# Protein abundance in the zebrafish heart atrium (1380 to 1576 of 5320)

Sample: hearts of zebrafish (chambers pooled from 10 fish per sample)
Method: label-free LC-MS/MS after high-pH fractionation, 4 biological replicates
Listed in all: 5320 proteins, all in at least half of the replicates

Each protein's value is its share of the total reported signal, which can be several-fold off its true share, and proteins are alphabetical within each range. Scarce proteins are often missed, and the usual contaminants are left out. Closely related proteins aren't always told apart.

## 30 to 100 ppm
4-aminobutyrate aminotransferase (abat); ATP-binding cassette, sub-family B (MDR/TAP), member 10 (abcb10); Iron-sulfur clusters transporter ABCB7, mitochondrial (abcb7); ATP-binding cassette, sub-family C (CFTR/MRP), member 9 (abcc9); ATP-binding cassette, sub-family E (OABP), member 1 (abce1); acyl-Coenzyme A binding domain containing 7 (acbd7); aconitase 1, soluble (aco1); acyl-CoA thioesterase 9, tandem duplicate 1 (acot9.1); acid phosphatase 1, soluble (acp1); acyl-CoA synthetase short-chain family member 2 (acss2); aarF domain containing kinase 5 (adck5); alcohol dehydrogenase 8b (adh8b); adenylosuccinate synthase, like (adssl); aryl hydrocarbon receptor interacting protein (aip); v-akt murine thymoma viral oncogene homolog 2 (akt2); 4-trimethylaminobutyraldehyde dehydrogenase B (aldh9a1b).
ankyrin 1, erythrocytic (ANK1); apoc4; adaptor protein, phosphotyrosine interaction, PH domain and leucine zipper containing 1 (appl1); Outer mitochondrial transmembrane helix translocase (atad1b); Beta-2-microglobulin (b2m); branched chain ketoacid dehydrogenase E1, beta polypeptide (bckdhb); complement component bfb (bfb); baculoviral IAP repeat-containing 6 (birc6); bisphosphate nucleotidase 1 (bpnt1); RNA 2,3-cyclic phosphate and 5-OH ligase (C4H22orf28); complement component 8, alpha polypeptide (c8a); carbonic anhydrase VI (ca6); calumenin a (calua); chromosome 9 open reading frame 89 (card19); coiled-coil domain containing 51 (ccdc51); CD99 molecule (cd99).
cadherin 13, H-cadherin (heart) (cdh13); coiled-coil-helix-coiled-coil-helix domain containing 2 (chchd2); creatine kinase, mitochondrial 1 (ckmt1); calmegin (clgn); cytochrome C oxidase assembly factor 3 (coa3); COP9 signalosome complex subunit 2 (cops2); coenzyme Q10 homolog B (S. cerevisiae) (coq10b); coenzyme Q3 homolog, methyltransferase (yeast) (coq3); coenzyme Q5 homolog, methyltransferase (S. cerevisiae) (coq5); Exportin-2 (cse1l); catenin (cadherin-associated protein), alpha-like 1 (ctnnal1); dystroglycan 1 (dag1); doublecortin-like kinase 2 (dclk2a); DEAD (Asp-Glu-Ala-Asp) box polypeptide 1 (ddx1); DEAD (Asp-Glu-Ala-Asp) box polypeptide 6 (ddx6); Disco-interacting protein 2 homolog B-A (dip2ba).
dematin actin binding protein (dmtn); Desmocollin 2-like protein (dsc2l); dysferlin, limb girdle muscular dystrophy 2B (autosomal recessive) (dysf); eukaryotic translation elongation factor 2a, tandem duplicate 2 (eef2a.2); elongation factor Tu GTP binding domain containing 2 (eftud2); Eukaryotic translation initiation factor 3 subunit D (eif3d); Eukaryotic translation initiation factor 3 subunit E-A (eif3ea); Eukaryotic translation initiation factor 3 subunit I (eif3i); eukaryotic translation initiation factor 3, subunit K (eif3k); emerin (Emery-Dreifuss muscular dystrophy) (emd); elastin microfibril interfacer 1b (emilin1b); solute carrier family 9, subfamily A (NHE3, cation proton antiporter 3), member 3 regulator 1 (ENSDARG00000074042); si:dkey-237g15.2 (ENSDARG00000075315); ependymin-like 1 (epdl1); epidermal growth factor receptor pathway substrate 15 (eps15); coagulation factor X (f10).
Finkel-Biskis-Reilly murine sarcoma virus (FBR-MuSV) ubiquitously expressed b (faub); FK506 binding protein 3 (fkbp3); flightless I homolog (Drosophila) (flii); Uncharacterized protein (fubp3); fragile X mental retardation, autosomal homolog 1 (fxr1); ATPase GET3 (get3); Elongation factor G, mitochondrial (gfm1); glia maturation factor, beta (gmfb); guanine nucleotide binding protein (G protein), gamma 12a (gng12a); guanine nucleotide binding protein (G protein), gamma 5 (gng5); glucosamine-6-phosphate deaminase 2 (gnpda2); G protein pathway suppressor 1 (gps1); H1 histone family, member X (h1fx); HECT domain containing 3 (hectd3); huntingtin interacting protein 1 (hip1); heat-responsive protein 12 (hrsp12).
Iron-sulfur cluster assembly factor IBA57, mitochondrial (iba57); inosine 5-phosphate dehydrogenase 1b (impdh1b); junctophilin 1a (jph1a); karyopherin (importin) beta 3 (kpnb3); L-2-hydroxyglutarate dehydrogenase (l2hgdh); lgals9l3; lectin, mannose-binding, 1 (lman1); translocated promoter region a (to activated MET oncogene) (LOC571089); LSM8 homolog, U6 small nuclear RNA associated (lsm8); lysozyme g-like 1 (lygl1); MACRO domain containing 1 (macrod1); mitogen-activated protein kinase 3 (mapk3); mitogen-activated protein kinase-activated protein kinase 2a (mapkapk2a); methionine adenosyltransferase II, alpha a (mat2aa); mitochondrial inner membrane organizing system 1 (minos1); Protein MIX23 (mix23).
mitochondrial pyruvate carrier 1 (mpc1); membrane protein, palmitoylated 1 (mpp1); myelin protein zero (mpz); Methylthioribose-1-phosphate isomerase (mri1); mitochondrial ribosomal protein L12 (mrpl12); NADH-ubiquinone oxidoreductase chain 5 (mt-nd5); musculoskeletal, embryonic nuclear protein 1 (mustn1), mRNA (mustn1b); myelin expression factor 2 (myef2); myosin, light chain 6, alkali, smooth muscle and non-muscle (myl6); myosin light chain kinase 3 (mylk3); nucleosome assembly protein 1, like 1 (nap1l1); nucleosome assembly protein 1-like 4b (nap1l4b); NADH dehydrogenase (ubiquinone) 1 alpha subcomplex, 3, 9kDa (ndufa3); nebulin (neb); 5-nucleotidase, cytosolic IB b (nt5c1bb); nucleoporin 210 (nup210).
nucleoporin 93 (nup93); obscurin-like 1a (obsl1a); OCIA domain-containing protein 1 (ociad1); O-linked N-acetylglucosamine (GlcNAc) transferase, tandem duplicate 1 (ogt.1); protein kinase C and casein kinase substrate in neurons 2 (pacsin2); pre-B-cell leukemia homeobox interacting protein 1a (pbxip1a); pyridoxal (pyridoxine, vitamin B6) kinase b (pdxkb); peptidase D (pepd); Prefoldin subunit 1 (pfdn1); phosphoglycerate mutase 1b (pgam1b); phosphoglycolate phosphatase (pgp); phospholipase A2-activating protein (plaa); plexin b2a (plxnb2a); pyrophosphatase (inorganic) 2 (ppa2); diphosphoinositol pentakisphosphate kinase 1b (ppip5k1b); protein kinase, interferon-inducible double stranded RNA dependent activator (prkra).
prothymosin, alpha b (ptmab); poly-U binding splicing factor b (puf60b); parvalbumin 1 (pvalb1); RAB1A, member RAS oncogene family (rab1ab); RAD23 homolog Aa (S. cerevisiae) (rad23aa); v-ral simian leukemia viral oncogene homolog Ba (ras related) (ralba); RNA binding motif protein 6 (rbm6); Reactive oxygen species modulator 1 (romo1); ribosomal protein L35a (rpl35a); ribosomal protein S24 (rps24); Ras-related GTP binding Ca (rragca); RuvB-like 1 (E. coli) (ruvbl1); RuvB-like 2 (ruvbl2); Secernin-3 (scrn3); SEC22 vesicle trafficking protein homolog B (S. cerevisiae), a (sec22ba); Sec23 homolog A (S. cerevisiae) (sec23a).
serpin peptidase inhibitor, clade G (C1 inhibitor), member 1 (serping1); splicing factor 3a, subunit 1 (sf3a1); sarcoglycan, epsilon (sgce); SH3 domain binding glutamate-rich protein like (sh3bgrl); SH3-domain GRB2-like endophilin B1a (sh3glb1a); si:ch211-127i16.2; si:ch211-145b13.6; si:ch211-198n5.11; si:dkey-106c17.3 (si:dkey-106c17.3); si:dkey-108k21.14 (si:dkey-108k21.14); si:dkey-25o16.2 (si:dkey-25o16.2); si:dkeyp-52c3.2 (si:dkeyp-52c3.2); solute carrier family 25 (mitochondrial oxodicarboxylate carrier), member 21 (slc25a21); STE20-like kinase a (slka); synaptosomal-associated protein, 23kDa (snap23.1); small nuclear ribonucleoprotein polypeptide A (snrpa1).
small nuclear ribonucleoprotein D1 polypeptide (snrpd1); small nuclear ribonucleoprotein D2 polypeptide (snrpd2); serine/arginine-rich splicing factor 3b (srsf3b); serine/arginine-rich splicing factor 5a (srsf5a); serine/arginine-rich splicing factor 6b (srsf6b); Single-stranded DNA-binding protein, mitochondrial (ssbp1); signal transduction and activation of transcription 1a (stat1a); signal transduction and activation of transcription 3 (stat3); staufen, RNA binding protein, homolog 2 (Drosophila) (stau2); striatin, calmodulin binding protein 3 (strn3); SUB1 homolog a (S. cerevisiae) (sub1a); threonyl-tRNA synthetase (tars); Thy-1 cell surface antigen (thy1); translocase of inner mitochondrial membrane 9 homolog (timm9); transmembrane emp24 protein transport domain containing 9 (tmed9); transmembrane protein 14Ca (tmem14ca).
thymopoietin a (tmpoa); translocase of outer mitochondrial membrane 40 homolog (yeast) (tomm40); Triosephosphate isomerase A (tpi1a); Tumor necrosis factor receptor type 1-associated DEATH domain protein (tradd); trim63b; Ts translation elongation factor, mitochondrial (tsfm); Thioredoxin domain-containing protein 17 (txndc17); ubiquilin 4 (ubqln4); UBX domain protein 1 (ubxn1); ubiquitin carboxyl-terminal hydrolase L5 (uchl5); ubiquitin specific protease 14 (tRNA-guanine transglycosylase) (usp14); utrophin (UTRN); VAMP (vesicle-associated membrane protein)-associated protein A (vapa); vasodilator-stimulated phosphoprotein (vaspb); vacuolar protein sorting 4b (yeast) (vps4b); wu:fu71h07.
zgc:101569; far upstream element (FUSE) binding protein 3 (zgc:101598); zgc:162509; splicing factor 3b, subunit 3 (zgc:55440); zgc:77262.